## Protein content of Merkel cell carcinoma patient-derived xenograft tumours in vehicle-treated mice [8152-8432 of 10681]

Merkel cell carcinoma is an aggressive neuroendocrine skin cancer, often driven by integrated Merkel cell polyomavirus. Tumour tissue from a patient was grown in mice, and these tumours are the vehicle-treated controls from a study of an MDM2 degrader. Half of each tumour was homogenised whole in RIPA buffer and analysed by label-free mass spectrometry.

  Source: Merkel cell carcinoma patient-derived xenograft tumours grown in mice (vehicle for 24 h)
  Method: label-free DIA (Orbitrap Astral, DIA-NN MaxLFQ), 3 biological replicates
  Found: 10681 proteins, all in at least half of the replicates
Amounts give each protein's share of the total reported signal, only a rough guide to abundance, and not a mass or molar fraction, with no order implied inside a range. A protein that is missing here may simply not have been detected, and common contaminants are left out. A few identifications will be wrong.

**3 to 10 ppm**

| Gene name | Accession | Description |
| --- | --- | --- |
| ABITRAM | Q9NX38 | Protein Abitram |
| ADGB | Q8N7X0 | Androglobin |
| ADH7 | P40394 | All-trans-retinol dehydrogenase [NAD(+)] ADH7 |
| AFAP1L1 | Q8TED9 | Actin filament-associated protein 1-like 1 |
| AFG1L | Q8WV93 | AFG1-like ATPase |
| AIRIM | Q9NX04 | AFG2-interacting ribosome maturation factor |
| ALKBH1 | Q13686 | Nucleic acid dioxygenase ALKBH1 |
| ALKBH7 | Q9BT30 | Alpha-ketoglutarate-dependent dioxygenase alkB homolog 7, mitochondrial |
| ANO1 | Q5XXA6 | Anoctamin-1 |
| AP4S1 | Q9Y587 | AP-4 complex subunit sigma-1 |
| AP5Z1 | O43299 | AP-5 complex subunit zeta-1 |
| ARAP3 | Q8WWN8 | Arf-GAP with Rho-GAP domain, ANK repeat and PH domain-containing protein 3 |
| ARHGAP19 | Q14CB8 | Rho GTPase-activating protein 19 |
| ARMCX5 | Q6P1M9 | Armadillo repeat-containing X-linked protein 5 |
| ASTN2 | O75129 | Astrotactin-2 |
| ATG13 | O75143 | Autophagy-related protein 13 |
| ATP13A2 | Q9NQ11 | Polyamine-transporting ATPase 13A2 |
| ATXN7L1 | Q9ULK2 | Ataxin-7-like protein 1 |
| ATXN7L3 | Q14CW9 | Ataxin-7-like protein 3 |
| AZI2 | Q9H6S1 | 5-azacytidine-induced protein 2 |
| B3GALNT2 | Q8NCR0 | UDP-GalNAc:beta-1,3-N-acetylgalactosaminyltransferase 2 |
| B3GALT5 | Q9Y2C3 | Beta-1,3-galactosyltransferase 5 |
| BICC1 | Q9H694 | Protein bicaudal C homolog 1 |
| BLOC1S6 | Q9UL45 | Biogenesis of lysosome-related organelles complex 1 subunit 6 |
| BORCS8 | Q96FH0 | BLOC-1-related complex subunit 8 |
| C1orf226 | A1L170 | Uncharacterized protein C1orf226 |
| C1R | P00736 | Complement C1r subcomponent |
| C6orf132 | Q5T0Z8 | Uncharacterized protein C6orf132 |
| C6orf89 | Q6UWU4 | Bombesin receptor-activated protein C6orf89 |
| CACNA1H | O95180 | Voltage-dependent T-type calcium channel subunit alpha-1H |
| CAGE1 | Q8TC20 | Cancer-associated gene 1 protein |
| CALCOCO2 | Q13137 | Calcium-binding and coiled-coil domain-containing protein 2 |
| CARNMT1 | Q8N4J0 | Carnosine N-methyltransferase |
| CCDC106 | Q9BWC9 | Coiled-coil domain-containing protein 106 |
| CCDC138 | Q96M89 | Coiled-coil domain-containing protein 138 |
| CCDC149 | Q6ZUS6 | Coiled-coil domain-containing protein 149 |
| CCDC61 | Q9Y6R9 | Centrosomal protein CCDC61 |
| CCHCR1 | Q8TD31 | Coiled-coil alpha-helical rod protein 1 |
| CD320 | Q9NPF0 | CD320 antigen |
| CDCA3 | Q99618 | Cell division cycle-associated protein 3 |
| CDKL5 | O76039 | Cyclin-dependent kinase-like 5 |
| CDS1 | Q92903 | Phosphatidate cytidylyltransferase 1 |
| CHCHD5 | Q9BSY4 | Coiled-coil-helix-coiled-coil-helix domain-containing protein 5 |
| CHRNA3 | P32297 | Neuronal acetylcholine receptor subunit alpha-3 |
| CHST3 | Q7LGC8 | Carbohydrate sulfotransferase 3 |
| CHST7 | Q9NS84 | Carbohydrate sulfotransferase 7 |
| CHURC1 | Q8WUH1 | Protein Churchill |
| CIB1 | Q99828 | Calcium and integrin-binding protein 1 |
| CILK1 | Q9UPZ9 | Serine/threonine-protein kinase ICK |
| CLNK | Q7Z7G1 | Cytokine-dependent hematopoietic cell linker |
| CNKSR2 | Q8WXI2 | Connector enhancer of kinase suppressor of ras 2 |
| CNST | Q6PJW8 | Consortin |
| CNTN2 | Q02246 | Contactin-2 |
| COL15A1 | P39059 | Collagen alpha-1(XV) chain |
| CORO2B | Q9UQ03 | Coronin-2B |
| CPEB2 | Q7Z5Q1 | Cytoplasmic polyadenylation element-binding protein 2 |
| CRLF3 | Q8IUI8 | Cytokine receptor-like factor 3 |
| CSGALNACT1 | Q8TDX6 | Chondroitin sulfate N-acetylgalactosaminyltransferase 1 |
| CTDSP1 | Q9GZU7 | Carboxy-terminal domain RNA polymerase II polypeptide A small phosphatase 1 |
| CTNND2 | Q9UQB3 | Catenin delta-2 |
| CXXC4 | Q9H2H0 | CXXC-type zinc finger protein 4 |
| CYP4B1 | P13584 | Cytochrome P450 4B1 |
| DCAF17 | Q5H9S7 | DDB1- and CUL4-associated factor 17 |
| DDHD1 | Q8NEL9 | Phospholipase DDHD1 |
| DEF6 | Q9H4E7 | Differentially expressed in FDCP 6 homolog |
| DENND5A | Q6IQ26 | DENN domain-containing protein 5A |
| DHRS3 | O75911 | Short-chain dehydrogenase/reductase 3 |
| DLX3 | O60479 | Homeobox protein DLX-3 |
| DNAAF2 | Q9NVR5 | Protein kintoun |
| DNAJC15 | Q9Y5T4 | DnaJ homolog subfamily C member 15 |
| DNAJC24 | Q6P3W2 | DnaJ homolog subfamily C member 24 |
| DNASE1L1 | P49184 | Deoxyribonuclease-1-like 1 |
| DOLK | Q9UPQ8 | Dolichol kinase |
| DTX1 | Q86Y01 | E3 ubiquitin-protein ligase DTX1 |
| DYNC2I1 | Q8WVS4 | Cytoplasmic dynein 2 intermediate chain 1 |
| E2F4 | Q16254 | Transcription factor E2F4 |
| ECHDC2 | Q86YB7 | Enoyl-CoA hydratase domain-containing protein 2, mitochondrial |
| ELMO3 | Q96BJ8 | Engulfment and cell motility protein 3 |
| ELOVL7 | A1L3X0 | Very long chain fatty acid elongase 7 |
| ESCO1 | Q5FWF5 | N-acetyltransferase ESCO1 |
| FAAP100 | Q0VG06 | Fanconi anemia core complex-associated protein 100 |
| FAAP20 | Q6NZ36 | Fanconi anemia core complex-associated protein 20 |
| FAM161A | Q3B820 | Protein FAM161A |
| FAM204A | Q9H8W3 | Protein FAM204A |
| FANCE | Q9HB96 | Fanconi anemia group E protein |
| FASTK | Q14296 | Fas-activated serine/threonine kinase |
| FBXO4 | Q9UKT5 | F-box only protein 4 |
| FBXO5 | Q9UKT4 | F-box only protein 5 |
| FDX2 | Q6P4F2 | Ferredoxin-2, mitochondrial |
| FEV | Q99581 | Protein FEV |
| FGFR2 | P21802 | Fibroblast growth factor receptor 2 |
| FHIT | P49789 | Bis(5'-adenosyl)-triphosphatase |
| FIRRM | Q9NSG2 | FIGNL1-interacting regulator of recombination and mitosis |
| FKBP14 | Q9NWM8 | Peptidyl-prolyl cis-trans isomerase FKBP14 |
| FLT4 | P35916 | Vascular endothelial growth factor receptor 3 |
| FNBP1 | Q96RU3 | Formin-binding protein 1 |
| FOXN2 | P32314 | Forkhead box protein N2 |
| FRMD5 | Q7Z6J6 | FERM domain-containing protein 5 |
| FST | P19883 | Follistatin |
| FTSJ1 | Q9UET6 | tRNA (cytidine(32)/guanosine(34)-2'-O)-methyltransferase |
| FZR1 | Q9UM11 | Fizzy-related protein homolog |
| GFOD2 | Q3B7J2 | Glucose-fructose oxidoreductase domain-containing protein 2 |
| GLI4 | P10075 | Zinc finger protein GLI4 |
| GNAI1 | P63096 | Guanine nucleotide-binding protein G(i) subunit alpha-1 |
| GPT2 | Q8TD30 | Alanine aminotransferase 2 |
| GRAMD2B | Q96HH9 | GRAM domain-containing protein 2B |
| GUCY1B1 | Q02153 | Guanylate cyclase soluble subunit beta-1 |
| HMGXB3 | Q12766 | HMG domain-containing protein 3 |
| HOXA9 | P31269 | Homeobox protein Hox-A9 |
| ICE2 | Q659A1 | Little elongation complex subunit 2 |
| IGFALS | P35858 | Insulin-like growth factor-binding protein complex acid labile subunit |
| IKZF4 | Q9H2S9 | Zinc finger protein Eos |
| INPP5E | Q9NRR6 | Phosphatidylinositol polyphosphate 5-phosphatase type IV |
| INPP5K | Q9BT40 | Inositol polyphosphate 5-phosphatase K |
| IRF6 | O14896 | Interferon regulatory factor 6 |
| JAG1 | P78504 | Protein jagged-1 |
| JMJD7 | P0C870 | Bifunctional peptidase and (3S)-lysyl hydroxylase JMJD7 |
| JRKL | Q9Y4A0 | Jerky protein homolog-like |
| KAT6B | Q8WYB5 | Histone acetyltransferase KAT6B |
| KCNN2 | Q9H2S1 | Small conductance calcium-activated potassium channel protein 2 |
| KDM5D | Q9BY66 | Lysine-specific demethylase 5D |
| KIAA1191 | Q96A73 | Putative monooxygenase p33MONOX |
| KLHL7 | Q8IXQ5 | Kelch-like protein 7 |
| KPTN | Q9Y664 | KICSTOR complex protein kaptin |
| LARGE2 | Q8N3Y3 | Xylosyl- and glucuronyltransferase LARGE2 |
| LONP2 | Q86WA8 | Lon protease homolog 2, peroxisomal |
| LRRC45 | Q96CN5 | Leucine-rich repeat-containing protein 45 |
| MACIR | Q96GV9 | Macrophage immunometabolism regulator |
| MAGI3 | Q5TCQ9 | Membrane-associated guanylate kinase, WW and PDZ domain-containing protein 3 |
| MAPK7 | Q13164 | Mitogen-activated protein kinase 7 |
| MAPKBP1 | O60336 | Mitogen-activated protein kinase-binding protein 1 |
| MARCHF6 | O60337 | E3 ubiquitin-protein ligase MARCHF6 |
| MCL1 | Q07820 | Induced myeloid leukemia cell differentiation protein Mcl-1 |
| MIGA1 | Q8NAN2 | Mitoguardin 1 |
| MLLT6 | P55198 | Protein AF-17 |
| MLXIP | Q9HAP2 | MLX-interacting protein |
| MMADHC | Q9H3L0 | Cobalamin trafficking protein CblD |
| MOCS1 | Q9NZB8 | Molybdenum cofactor biosynthesis protein 1 |
| MPND | Q8N594 | MPN domain-containing protein |
| MTCL2 | O94964 | Microtubule cross-linking factor 2 |
| MTRF1L | Q9UGC7 | Peptide chain release factor 1-like, mitochondrial |
| MYRIP | Q8NFW9 | Rab effector MyRIP |
| MZT2A | Q6P582 | Mitotic-spindle organizing protein 2A |
| NAA38 | Q9BRA0 | N-alpha-acetyltransferase 38, NatC auxiliary subunit |
| NAIF1 | Q69YI7 | Nuclear apoptosis-inducing factor 1 |
| NAPEPLD | Q6IQ20 | N-acyl-phosphatidylethanolamine-hydrolyzing phospholipase D |
| NCF4 | Q15080 | Neutrophil cytosol factor 4 |
| NDEL1 | Q9GZM8 | Nuclear distribution protein nudE-like 1 |
| NDN | Q99608 | Necdin |
| NEB | P20929 | Nebulin |
| NEK6 | Q9HC98 | Serine/threonine-protein kinase Nek6 |
| NMI | Q13287 | N-myc-interactor |
| NOS1AP | O75052 | Carboxyl-terminal PDZ ligand of neuronal nitric oxide synthase protein |
| NOTCH1 | P46531 | Neurogenic locus notch homolog protein 1 |
| NPRL2 | Q8WTW4 | GATOR1 complex protein NPRL2 |
| NPW | Q8N729 | Neuropeptide W |
| NR4A1 | P22736 | Nuclear receptor subfamily 4immunitygroup A member 1 |
| NSMAF | Q92636 | Protein FAN |
| NYNRIN | Q9P2P1 | Protein NYNRIN |
| OLFML2B | Q68BL8 | Olfactomedin-like protein 2B |
| OVOL1 | O14753 | Putative transcription factor Ovo-like 1 |
| PANK3 | Q9H999 | Pantothenate kinase 3 |
| PCDH1 | Q08174 | Protocadherin-1 |
| PCDH11X | Q9BZA7 | Protocadherin-11 X-linked |
| PCDHGC3 | Q9UN70 | Protocadherin gamma-C3 |
| PDIK1L | Q8N165 | Serine/threonine-protein kinase PDIK1L |
| PHLPP1 | O60346 | PH domain leucine-rich repeat-containing protein phosphatase 1 |
| PITX1 | P78337 | Pituitary homeobox 1 |
| PKD2 | Q13563 | Polycystin-2 |
| PKMYT1 | Q99640 | Membrane-associated tyrosine- and threonine-specific cdc2-inhibitory kinase |
| PLEKHH1 | Q9ULM0 | Pleckstrin homology domain-containing family H member 1 |
| PLSCR3 | Q9NRY6 | Phospholipid scramblase 3 |
| POLR1H | Q9P1U0 | DNA-directed RNA polymerase I subunit RPA12 |
| PPP1R3G | B7ZBB8 | Protein phosphatase 1 regulatory subunit 3G |
| PRR18 | Q8N4B5 | Proline-rich protein 18 |
| PRSS23 | O95084 | Serine protease 23 |
| PTOV1 | Q86YD1 | Prostate tumor-overexpressed gene 1 protein |
| PTPDC1 | A2A3K4 | Protein tyrosine phosphatase domain-containing protein 1 |
| RAB11FIP4 | Q86YS3 | Rab11 family-interacting protein 4 |
| RALGPS2 | Q86X27 | Ras-specific guanine nucleotide-releasing factor RalGPS2 |
| RCBTB2 | O95199 | RCC1 and BTB domain-containing protein 2 |
| RFFL | Q8WZ73 | E3 ubiquitin-protein ligase rififylin |
| RGL1 | Q9NZL6 | Ral guanine nucleotide dissociation stimulator-like 1 |
| RGL2 | O15211 | Ral guanine nucleotide dissociation stimulator-like 2 |
| RNF115 | Q9Y4L5 | E3 ubiquitin-protein ligase RNF115 |
| RNF170 | Q96K19 | E3 ubiquitin-protein ligase RNF170 |
| RNF34 | Q969K3 | E3 ubiquitin-protein ligase RNF34 |
| RTL10 | Q7L3V2 | Protein Bop |
| RYR1 | P21817 | Ryanodine receptor 1 |
| S100PBP | Q96BU1 | S100P-binding protein |
| SAV1 | Q9H4B6 | Protein salvador homolog 1 |
| SCMH1 | Q96GD3 | Polycomb protein SCMH1 |
| SDC2 | P34741 | Syndecan-2 |
| SENP5 | Q96HI0 | Sentrin-specific protease 5 |
| SERINC5 | Q86VE9 | Serine incorporator 5 |
| SERPINE1 | P05121 | Plasminogen activator inhibitor 1 |
| SGSM2 | O43147 | Small G protein signaling modulator 2 |
| SGSM3 | Q96HU1 | Small G protein signaling modulator 3 |
| SH3RF1 | Q7Z6J0 | E3 ubiquitin-protein ligase SH3RF1 |
| SIKE1 | Q9BRV8 | Suppressor of IKBKE 1 |
| SIX5 | Q8N196 | Homeobox protein SIX5 |
| SLC25A16 | P16260 | Solute carrier family 25 member 16 |
| SLC25A17 | O43808 | Peroxisomal membrane protein PMP34 |
| SLC25A26 | Q70HW3 | Mitochondrial S-adenosylmethionine carrier protein |
| SLC35A5 | Q9BS91 | UDP-sugar transporter protein SLC35A5 |
| SLC38A9 | Q8NBW4 | Neutral amino acid transporter 9 |
| SLC7A6OS | Q96CW6 | Probable RNA polymerase II nuclear localization protein SLC7A6OS |
| SLC8A3 | P57103 | Sodium/calcium exchanger 3 |
| SLIT1 | O75093 | Slit homolog 1 protein |
| SLIT3 | O75094 | Slit homolog 3 protein |
| SMG6 | Q86US8 | Telomerase-binding protein EST1A |
| SPICE1 | Q8N0Z3 | Spindle and centriole-associated protein 1 |
| SPIDR | Q14159 | DNA repair-scaffolding protein |
| SPPL2A | Q8TCT8 | Signal peptide peptidase-like 2A |
| SPSB4 | Q96A44 | SPRY domain-containing SOCS box protein 4 |
| SPTA1 | P02549 | Spectrin alpha chain, erythrocytic 1 |
| SQLE | Q14534 | Squalene monooxygenase |
| SRPK3 | Q9UPE1 | SRSF protein kinase 3 |
| ST3GAL6 | Q9Y274 | Type 2 lactosamine alpha-2,3-sialyltransferase |
| STK11IP | Q8N1F8 | Serine/threonine-protein kinase 11-interacting protein |
| STS | P08842 | Steryl-sulfatase |
| STX8 | Q9UNK0 | Syntaxin-8 |
| STYX | Q8WUJ0 | Serine/threonine/tyrosine-interacting protein |
| SYNJ2 | O15056 | Synaptojanin-2 |
| TBC1D2 | Q9BYX2 | TBC1 domain family member 2A |
| TBC1D31 | Q96DN5 | TBC1 domain family member 31 |
| TENT2 | Q6PIY7 | Poly(A) RNA polymerase GLD2 |
| TERF1 | P54274 | Telomeric repeat-binding factor 1 |
| TEX2 | Q8IWB9 | Testis-expressed protein 2 |
| TFDP2 | Q14188 | Transcription factor Dp-2 |
| TGFBR2 | P37173 | TGF-beta receptor type-2 |
| THRA | P10827 | Thyroid hormone receptor alpha |
| TM2D1 | Q9BX74 | TM2 domain-containing protein 1 |
| TMCC1 | O94876 | Transmembrane and coiled-coil domains protein 1 |
| TMEM131L | A2VDJ0 | Transmembrane protein 131-like |
| TMEM160 | Q9NX00 | Transmembrane protein 160 |
| TMEM175 | Q9BSA9 | Endosomal/lysosomal proton channel TMEM175 |
| TMEM184C | Q9NVA4 | Transmembrane protein 184C |
| TMEM208 | Q9BTX3 | Transmembrane protein 208 |
| TRAF3 | Q13114 | TNF receptor-associated factor 3 |
| TRIM14 | Q14142 | Tripartite motif-containing protein 14 |
| TRIM21 | P19474 | E3 ubiquitin-protein ligase TRIM21 |
| TRMT10A | Q8TBZ6 | tRNA methyltransferase 10 homolog A |
| TRMT2B | Q96GJ1 | tRNA (uracil-5-)-methyltransferase homolog B |
| TRMT44 | Q8IYL2 | Probable tRNA (uracil-O(2)-)-methyltransferase |
| TTC3 | P53804 | E3 ubiquitin-protein ligase TTC3 |
| TWNK | Q96RR1 | Twinkle mtDNA helicase |
| UBE2Q2 | Q8WVN8 | Ubiquitin-conjugating enzyme E2 Q2 |
| UNKL | Q9H9P5 | Putative E3 ubiquitin-protein ligase UNKL |
| USB1 | Q9BQ65 | U6 snRNA phosphodiesterase 1 |
| USH1C | Q9Y6N9 | Harmonin |
| USP20 | Q9Y2K6 | Ubiquitin carboxyl-terminal hydrolase 20 |
| VAMP4 | O75379 | Vesicle-associated membrane protein 4 |
| WDR17 | Q8IZU2 | WD repeat-containing protein 17 |
| WDR5B | Q86VZ2 | WD repeat-containing protein 5B |
| XKR7 | Q5GH72 | XK-related protein 7 |
| YBEY | P58557 | Endoribonuclease YbeY |
| ZBED5 | Q49AG3 | Zinc finger BED domain-containing protein 5 |
| ZBTB42 | B2RXF5 | Zinc finger and BTB domain-containing protein 42 |
| ZC3H3 | Q8IXZ2 | Zinc finger CCCH domain-containing protein 3 |
| ZFP92 | A6NM28 | Zinc finger protein 92 homolog |
| ZKSCAN2 | Q63HK3 | Zinc finger protein with KRAB and SCAN domains 2 |
| ZNF181 | Q2M3W8 | Zinc finger protein 181 |
| ZNF197 | O14709 | Zinc finger protein 197 |
| ZNF276 | Q8N554 | Zinc finger protein 276 |
| ZNF300 | Q96RE9 | Zinc finger protein 300 |
| ZNF511 | Q8NB15 | Zinc finger protein 511 |
| ZNF518B | Q9C0D4 | Zinc finger protein 518B |
| ZNF540 | Q8NDQ6 | Zinc finger protein 540 |
| ZNF557 | Q8N988 | Zinc finger protein 557 |
| ZNF670 | Q9BS34 | Zinc finger protein 670 |
| ZNF703 | Q9H7S9 | Zinc finger protein 703 |
| ZNF710 | Q8N1W2 | Zinc finger protein 710 |
| ZNF750 | Q32MQ0 | Zinc finger protein 750 |
| ZNF765 | Q7L2R6 | Zinc finger protein 765 |
| ZNF77 | Q15935 | Zinc finger protein 77 |
| ZNF772 | Q68DY9 | Zinc finger protein 772 |
| ZNF813 | Q6ZN06 | Zinc finger protein 813 |
| ZNF888 | P0CJ79 | Zinc finger protein 888 |
| ZSCAN2 | Q7Z7L9 | Zinc finger and SCAN domain-containing protein 2 |
| ZSWIM6 | Q9HCJ5 | Zinc finger SWIM domain-containing protein 6 |